**At1g31550 (GDSL esterase/lipase At1g31550), Arabidopsis thaliana**

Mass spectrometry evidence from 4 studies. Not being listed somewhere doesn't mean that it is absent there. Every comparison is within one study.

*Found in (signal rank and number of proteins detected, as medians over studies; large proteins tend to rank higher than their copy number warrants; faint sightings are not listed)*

* leaf epidermis | #1900 of 3700 (1 study)
* leaf epidermis (Arabidopsis thaliana with Fusarium graminearum) | #2100 of 3600 (1 study)
* whole plant | #5300 of 10000 (1 study)

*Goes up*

* snap33-1 mutant vs wild type [12-day-old Arabidopsis thaliana seedlings]: 3.8-fold (n=3)
* nitrogen starvation vs control with nitrogen [Arabidopsis thaliana Col-0 plants]: quantified only in nitrogen starvation (n=4)